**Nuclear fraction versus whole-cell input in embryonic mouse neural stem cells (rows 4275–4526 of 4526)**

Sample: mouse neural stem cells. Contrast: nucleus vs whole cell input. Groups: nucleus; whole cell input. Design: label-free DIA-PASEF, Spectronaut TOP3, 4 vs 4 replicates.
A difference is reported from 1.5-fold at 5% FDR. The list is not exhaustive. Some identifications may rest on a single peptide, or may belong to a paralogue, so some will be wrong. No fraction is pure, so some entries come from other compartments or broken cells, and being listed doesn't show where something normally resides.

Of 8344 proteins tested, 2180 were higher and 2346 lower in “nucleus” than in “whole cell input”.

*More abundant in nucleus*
gene,description,factor,q
Ctnnd2,Catenin delta-2,1.5-fold,0.002
Csnk1e,Casein kinase I isoform epsilon,1.5-fold,0.002
Col5a1,Collagen alpha-1(V) chain,1.5-fold,0.01
Exosc8,Exosome complex component RRP43,1.5-fold,0.004
Cfap20,Cilia- and flagella-associated protein 20,1.5-fold,0.005
Astn1,Astrotactin-1,1.5-fold,0.007
Csnk1d,Casein kinase I isoform delta,1.5-fold,0.004
Dhx36,ATP-dependent DNA/RNA helicase DHX36,1.5-fold,0.007
Ccm2,Cerebral cavernous malformations protein 2 homolog,1.5-fold,0.03
Prdm11,PR domain-containing protein 11,1.5-fold,0.01
Lmna,Prelamin-A/C,1.5-fold,0.04
Ogg1,N-glycosylase/DNA lyase,1.5-fold,0.04
Lamb2,Laminin subunit beta-2,1.5-fold,0.007
Tmeff1,Tomoregulin-1,1.5-fold,0.01
Sapcd2,Suppressor APC domain-containing protein 2,1.5-fold,0.01
Atp2b2,Plasma membrane calcium-transporting ATPase 2,1.5-fold,0.03
Hdgf,Hepatoma-derived growth factor,1.5-fold,0.005
Usp7,Ubiquitin carboxyl-terminal hydrolase 7,1.5-fold,0.006
Uxs1,UDP-glucuronic acid decarboxylase 1,1.5-fold,0.02
Taok3,Serine/threonine-protein kinase TAO3,1.5-fold,0.04
Ttc14,Tetratricopeptide repeat protein 14,1.5-fold,0.007
Utp15,U3 small nucleolar RNA-associated protein 15 homolog,1.5-fold,0.01
Sorbs2,Sorbin and SH3 domain-containing protein 2,1.5-fold,0.01
Wdr48,WD repeat-containing protein 48,1.5-fold,0.002
Bcap29,B-cell receptor-associated protein 29,1.5-fold,0.007
Mycbp2,E3 ubiquitin-protein ligase MYCBP2,1.5-fold,0.02
Znf354c,Zinc finger protein 354C,1.5-fold,0.04
Fanca,Fanconi anemia group A protein homolog,1.5-fold,0.003
Thyn1,Thymocyte nuclear protein 1,1.5-fold,0.004
Gprc5b,G-protein coupled receptor family C group 5 member B,1.5-fold,0.03
Chsy1,Chondroitin sulfate synthase 1,1.5-fold,0.009
Dmtf1,Cyclin-D-binding Myb-like transcription factor 1,1.5-fold,0.03
Xpr1,Solute carrier family 53 member 1,1.5-fold,0.04
Fv1,Friend virus susceptibility protein 1,1.5-fold,0.04
Ppil3,Peptidyl-prolyl cis-trans isomerase-like 3,1.5-fold,0.04
B4galt1,"Beta-1,4-galactosyltransferase 1",1.5-fold,0.03
Dtnb,Dystrobrevin beta,1.5-fold,0.02
Ccdc47,PAT complex subunit CCDC47,1.5-fold,0.008
Rfc5,Replication factor C subunit 5,1.5-fold,0.009
Jade3,Protein Jade-3,1.5-fold,0.04
Sec61a1,Protein transport protein Sec61 subunit alpha isoform 1,1.5-fold,0.01
Srrm1,Serine/arginine repetitive matrix protein 1,1.5-fold,0.003
Dock9,Dedicator of cytokinesis protein 9,1.5-fold,0.01
Cdca7,Cell division cycle-associated protein 7,1.5-fold,0.04
Znf689,Zinc finger protein 689,1.5-fold,0.009
Syt7,Synaptotagmin-7,1.5-fold,0.006
Reps1,RalBP1-associated Eps domain-containing protein 1,1.5-fold,0.005
Slc1a5,Neutral amino acid transporter B(0),1.5-fold,0.03
Tmtc3,Protein O-mannosyl-transferase TMTC3,1.5-fold,0.02
Hspa12b,Heat shock 70 kDa protein 12B,1.5-fold,0.02
Ablim1,Actin-binding LIM protein 1,1.5-fold,0.04
Specc1l,Cytospin-A,1.5-fold,0.002
Cpsf6,Cleavage and polyadenylation specificity factor subunit 6,1.5-fold,0.01
Arhgap21,Rho GTPase-activating protein 21,1.5-fold,0.002
Stxbp3,Syntaxin-binding protein 3,1.5-fold,0.003
Rer1,Protein RER1,1.5-fold,0.007
Rere,Arginine-glutamic acid dipeptide repeats protein,1.5-fold,0.01
Papolg,Poly(A) polymerase gamma,1.5-fold,0.007
Pomgnt1,"Protein O-linked-mannose beta-1,2-N-acetylglucosaminyltransferase 1",1.5-fold,0.04
Cbr4,3-oxoacyl-[acyl-carrier-protein] reductase,1.5-fold,0.002
Znf32,Zinc finger protein 32,1.5-fold,0.03
Polb,DNA polymerase beta,1.5-fold,0.003

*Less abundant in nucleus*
gene name,protein name,factor,q
Dgkz,Diacylglycerol kinase zeta,1.7-fold,0.005
Gna11,Guanine nucleotide-binding protein subunit alpha-11,1.7-fold,0.002
Rheb,GTP-binding protein Rheb,1.7-fold,0.02
Tmem186,Transmembrane protein 186,1.7-fold,0.006
Klc2,Kinesin light chain 2,1.7-fold,0.0009
Cend1,Cell cycle exit and neuronal differentiation protein 1,1.7-fold,0.03
Rab40c,Ras-related protein Rab-40C,1.6-fold,0.02
Rmi2,RecQ-mediated genome instability protein 2,1.6-fold,0.0007
Edc4,Enhancer of mRNA-decapping protein 4,1.6-fold,0.002
Ttll1,Polyglutamylase complex subunit TTLL1,1.6-fold,0.008
Iqgap2,Ras GTPase-activating-like protein IQGAP2,1.6-fold,0.0008
Grpel2,"GrpE protein homolog 2, mitochondrial",1.6-fold,0.04
Scyl3,Protein-associating with the carboxyl-terminal domain of ezrin,1.6-fold,0.01
Mvb12a,Multivesicular body subunit 12A,1.6-fold,0.003
Arhgap33,Rho GTPase-activating protein 33,1.6-fold,0.02
Repin1,DNA-binding protein REPIN1,1.6-fold,0.006
Gpbp1,Vasculin,1.6-fold,0.002
Cdc7,Cell division cycle 7-related protein kinase,1.6-fold,0.02
Vill,Villin-like protein,1.6-fold,0.03
Trappc1,Trafficking protein particle complex subunit 1,1.6-fold,0.009
Kpna1,Importin subunit alpha-5,1.6-fold,0.04
Pum1,Pumilio homolog 1,1.6-fold,0.004
Exoc6,Exocyst complex component 6,1.6-fold,0.007
Arrb1,Beta-arrestin-1,1.6-fold,0.04
Mapk8ip3,C-Jun-amino-terminal kinase-interacting protein 3,1.6-fold,0.001
Wdtc1,WD and tetratricopeptide repeats protein 1,1.6-fold,0.005
Eif4enif1,Eukaryotic translation initiation factor 4E transporter,1.6-fold,0.005
Smyd4,Protein-lysine N-methyltransferase SMYD4,1.6-fold,0.02
Ctc1,CST complex subunit CTC1,1.6-fold,0.0008
Rab34,Ras-related protein Rab-34,1.6-fold,0.003
Gprin1,G protein-regulated inducer of neurite outgrowth 1,1.6-fold,0.02
Fsd1l,FSD1-like protein,1.6-fold,0.0009
Ift27,Intraflagellar transport protein 27 homolog,1.6-fold,0.009
Nprl3,GATOR1 complex protein NPRL3,1.6-fold,0.007
Rps13,Small ribosomal subunit protein uS15,1.6-fold,0.02
Wwc1,Protein KIBRA,1.6-fold,0.007
Rnd2,Rho-related GTP-binding protein RhoN,1.6-fold,0.003
Ube2e2,Ubiquitin-conjugating enzyme E2 E2,1.6-fold,0.02
Glmp,Glycosylated lysosomal membrane protein,1.6-fold,0.02
Atp13a1,Endoplasmic reticulum transmembrane helix translocase,1.6-fold,0.006
Msra,Mitochondrial peptide methionine sulfoxide reductase,1.6-fold,0.02
Nucb2,Nucleobindin-2,1.6-fold,0.05
Tmem165,Putative divalent cation/proton antiporter TMEM165,1.6-fold,0.006
Rab3a,Ras-related protein Rab-3A,1.6-fold,0.01
Ccdc92,Coiled-coil domain-containing protein 92,1.6-fold,0.004
Fbxo7,F-box only protein 7,1.6-fold,0.03
Naa35,"N-alpha-acetyltransferase 35, NatC auxiliary subunit",1.6-fold,0.002
Auts2,Autism susceptibility gene 2 protein homolog,1.6-fold,0.005
Ranbp10,Ran-binding protein 10,1.6-fold,0.0005
Stmn2,Stathmin-2,1.6-fold,0.002
Stxbp4,Syntaxin-binding protein 4,1.6-fold,0.002
Mical3,[F-actin]-monooxygenase MICAL3,1.6-fold,0.02
Ak2,"Adenylate kinase 2, mitochondrial",1.6-fold,0.02
Slc25a25,Mitochondrial adenyl nucleotide antiporter SLC25A25,1.6-fold,0.004
Nynrin,Protein NYNRIN,1.6-fold,0.002
Arhgap32,Rho GTPase-activating protein 32,1.6-fold,0.004
Tmem87a,Transmembrane protein 87A,1.6-fold,0.006
Oxct1,"Succinyl-CoA:3-ketoacid coenzyme A transferase 1, mitochondrial",1.6-fold,0.02
Cdca3,Cell division cycle-associated protein 3,1.6-fold,0.002
Rbis,Ribosomal biogenesis factor,1.6-fold,0.006
Pi4k2b,Phosphatidylinositol 4-kinase type 2-beta,1.6-fold,0.04
Vps53,Vacuolar protein sorting-associated protein 53 homolog,1.6-fold,0.001
Lmf1,Lipase maturation factor 1,1.6-fold,0.02
Hmgb1,High mobility group protein B1,1.6-fold,0.009
Pabpc1,Polyadenylate-binding protein 1,1.6-fold,0.005
Gpatch2,G patch domain-containing protein 2,1.6-fold,0.02
Hmmr,Hyaluronan mediated motility receptor,1.6-fold,0.001
Peg3,Paternally-expressed gene 3 protein,1.6-fold,0.006
Tubb2b,Tubulin beta-2B chain,1.6-fold,0.006
Bphl,Serine hydrolase BPHL,1.6-fold,0.01
Ift25,Intraflagellar transport protein 25 homolog,1.6-fold,0.009
Agfg1,Arf-GAP domain and FG repeat-containing protein 1,1.6-fold,0.007
Cnot10,CCR4-NOT transcription complex subunit 10,1.6-fold,0.009
Stk24,Serine/threonine-protein kinase 24,1.6-fold,0.002
Ttll4,Tubulin monoglutamylase TTLL4,1.6-fold,0.04
Arhgef1,Rho guanine nucleotide exchange factor 1,1.6-fold,0.003
Fer,Tyrosine-protein kinase Fer,1.6-fold,0.009
Arhgap18,Rho GTPase-activating protein 18,1.6-fold,0.01
Mtnd1,NADH-ubiquinone oxidoreductase chain 1,1.6-fold,0.04
Cnot1,CCR4-NOT transcription complex subunit 1,1.6-fold,0.006
Lrrfip1,Leucine-rich repeat flightless-interacting protein 1,1.6-fold,0.01
Slc38a7,Sodium-coupled neutral amino acid transporter 7,1.6-fold,0.003
Mief1,Mitochondrial dynamics protein MID51,1.6-fold,0.02
Plxnd1,Plexin-D1,1.6-fold,0.007
Babam1,BRISC and BRCA1-A complex member 1,1.6-fold,0.003
Brsk1,Serine/threonine-protein kinase BRSK1,1.6-fold,0.02
Fmr1,Fragile X messenger ribonucleoprotein 1,1.6-fold,0.004
Atp5me,"ATP synthase F(0) complex subunit e, mitochondrial",1.6-fold,0.01
Cox7b,"Cytochrome c oxidase subunit 7B, mitochondrial",1.6-fold,0.03
Rps27l,Small ribosomal subunit protein eS27-like,1.6-fold,0.005
Rab1b,Ras-related protein Rab-1B,1.6-fold,0.03
Gla,Alpha-galactosidase A,1.6-fold,0.009
Wasf1,Actin-binding protein WASF1,1.6-fold,0.001
Kif3a,Kinesin-like protein KIF3A,1.6-fold,0.01
Mlxip,MLX-interacting protein,1.6-fold,0.03
Pdcd10,Programmed cell death protein 10,1.6-fold,0.003
Map1lc3b,Microtubule-associated protein 1 light chain 3 beta,1.6-fold,0.01
Nes,Nestin,1.6-fold,0.007
Ndufs5,NADH dehydrogenase [ubiquinone] iron-sulfur protein 5,1.6-fold,0.02
Atl2,Atlastin-2,1.6-fold,0.02
Ndufb9,NADH dehydrogenase [ubiquinone] 1 beta subcomplex subunit 9,1.6-fold,0.02
Gtf2a2,Transcription initiation factor IIA subunit 2,1.6-fold,0.01
Fxn,"Frataxin, mitochondrial",1.6-fold,0.01
Kalrn,Kalirin,1.6-fold,0.01
Tm9sf1,Transmembrane 9 superfamily member 1,1.6-fold,0.04
Stat4,Signal transducer and activator of transcription 4,1.6-fold,0.03
Nf1,Neurofibromin,1.6-fold,0.003
Ddx55,ATP-dependent RNA helicase DDX55,1.6-fold,0.004
Ybx2,Y-box-binding protein 2,1.6-fold,0.04
Iqsec1,IQ motif and SEC7 domain-containing protein 1,1.6-fold,0.004
Arhgap5,Rho GTPase-activating protein 5,1.6-fold,0.007
Talpid3,Protein TALPID3,1.6-fold,0.02
Snx30,Sorting nexin-30,1.6-fold,0.007
Apc2,Adenomatous polyposis coli protein 2,1.6-fold,0.01
Cnot6,CCR4-NOT transcription complex subunit 6,1.6-fold,0.03
Wdr11,WD repeat-containing protein 11,1.6-fold,0.003
Rab33a,Ras-related protein Rab-33A,1.6-fold,0.02
Ak4,"Adenylate kinase 4, mitochondrial",1.6-fold,0.01
M6pr,Cation-dependent mannose-6-phosphate receptor,1.6-fold,0.03
Got2,"Aspartate aminotransferase, mitochondrial",1.6-fold,0.02
Fhod1,FH1/FH2 domain-containing protein 1,1.6-fold,0.04
Sash1,SAM and SH3 domain-containing protein 1,1.5-fold,0.03
Tufm,"Elongation factor Tu, mitochondrial",1.5-fold,0.007
Cdk2,Cyclin-dependent kinase 2,1.5-fold,0.002
Tsg101,Tumor susceptibility gene 101 protein,1.5-fold,0.02
Trappc9,Trafficking protein particle complex subunit 9,1.5-fold,0.02
Igf2bp1,Insulin-like growth factor 2 mRNA-binding protein 1,1.5-fold,0.003
Sod2,"Superoxide dismutase [Mn], mitochondrial",1.5-fold,0.02
Golph3,Golgi phosphoprotein 3,1.5-fold,0.007
Eif1b,Eukaryotic translation initiation factor 1b,1.5-fold,0.04
Rptor,Regulatory-associated protein of mTOR,1.5-fold,0.004
Brf1,Transcription factor IIIB 90 kDa subunit,1.5-fold,0.009
Pdk1,"[Pyruvate dehydrogenase (acetyl-transferring)] kinase isozyme 1, mitochondrial",1.5-fold,0.002
Ehd4,EH domain-containing protein 4,1.5-fold,0.005
Hibadh,"3-hydroxyisobutyrate dehydrogenase, mitochondrial",1.5-fold,0.006
Ip6k1,Inositol hexakisphosphate kinase 1,1.5-fold,0.02
Cep170b,Centrosomal protein of 170 kDa protein B,1.5-fold,0.04
Arhgef2,Rho guanine nucleotide exchange factor 2,1.5-fold,0.002
Ndn,Necdin,1.5-fold,0.007
Arfrp1,ADP-ribosylation factor-related protein 1,1.5-fold,0.05
Rab6a,Ras-related protein Rab-6A,1.5-fold,0.02
Fkbp3,Peptidyl-prolyl cis-trans isomerase FKBP3,1.5-fold,0.005
Eif2s2,Eukaryotic translation initiation factor 2 subunit 2,1.5-fold,0.002
Mdk,Midkine,1.5-fold,0.02
Cdc42ep4,Cdc42 effector protein 4,1.5-fold,0.03
Eci1,"Enoyl-CoA delta isomerase 1, mitochondrial",1.5-fold,0.03
Fam120c,Constitutive coactivator of PPAR-gamma-like protein 2,1.5-fold,0.05
Was,Actin nucleation-promoting factor WAS,1.5-fold,0.02
Acads,"Short-chain specific acyl-CoA dehydrogenase, mitochondrial",1.5-fold,0.03
Ythdc2,3'-5' RNA helicase YTHDC2,1.5-fold,0.003
Mlf2,Myeloid leukemia factor 2,1.5-fold,0.007
Rps6ka1,Ribosomal protein S6 kinase alpha-1,1.5-fold,0.05
Exoc3,Exocyst complex component 3,1.5-fold,0.01
Prkacb,cAMP-dependent protein kinase catalytic subunit beta,1.5-fold,0.005
Custos,Protein CUSTOS,1.5-fold,0.007
Necap2,Adaptin ear-binding coat-associated protein 2,1.5-fold,0.05
RTRAF,"RNA transcription, translation and transport factor protein",1.5-fold,0.003
Mrpl15,Large ribosomal subunit protein uL15m,1.5-fold,0.009
Ivd,"Isovaleryl-CoA dehydrogenase, mitochondrial",1.5-fold,0.02
Mtmr2,"Phosphatidylinositol-3,5-bisphosphate 3-phosphatase MTMR2",1.5-fold,0.002
Washc5,WASH complex subunit 5,1.5-fold,0.01
Coq9,"Ubiquinone biosynthesis protein COQ9, mitochondrial",1.5-fold,0.01
Mtmr12,Myotubularin-related protein 12,1.5-fold,0.03
Fbxl19,F-box/LRR-repeat protein 19,1.5-fold,0.005
Trip10,Cdc42-interacting protein 4,1.5-fold,0.003
Tipin,TIMELESS-interacting protein,1.5-fold,0.02
Arf2,ADP-ribosylation factor 2,1.5-fold,0.04
Skp1,S-phase kinase-associated protein 1,1.5-fold,0.01
Tnrc6a,Trinucleotide repeat-containing gene 6A protein,1.5-fold,0.03
Hdlbp,Vigilin,1.5-fold,0.002
Sytl3,Synaptotagmin-like protein 3,1.5-fold,0.01
Gpatch8,G patch domain-containing protein 8,1.5-fold,0.003
Luc7l2,Putative RNA-binding protein Luc7-like 2,1.5-fold,0.01
Anxa2,Annexin A2,1.5-fold,0.03
Cops3,COP9 signalosome complex subunit 3,1.5-fold,0.02
Tst,Thiosulfate sulfurtransferase,1.5-fold,0.04
Plekho2,Pleckstrin homology domain-containing family O member 2,1.5-fold,0.02
Gfm2,"Ribosome-releasing factor 2, mitochondrial",1.5-fold,0.01
Rchy1,RING finger and CHY zinc finger domain-containing protein 1,1.5-fold,0.03
Afdn,Afadin,1.5-fold,0.004
Wdr12,Ribosome biogenesis protein WDR12,1.5-fold,0.02
Arhgap17,Rho GTPase-activating protein 17,1.5-fold,0.01
Nufip1,FMR1-interacting protein NUFIP1,1.5-fold,0.01
Dxo,Decapping and exoribonuclease protein,1.5-fold,0.03
Actr3b,Actin-related protein 3B,1.5-fold,0.02
Tmem168,Transmembrane protein 168,1.5-fold,0.03
Cep97,Centrosomal protein of 97 kDa,1.5-fold,0.01
Map4k5,Mitogen-activated protein kinase kinase kinase kinase 5,1.5-fold,0.003
Mtm1,Myotubularin,1.5-fold,0.05
Add2,Beta-adducin,1.5-fold,0.005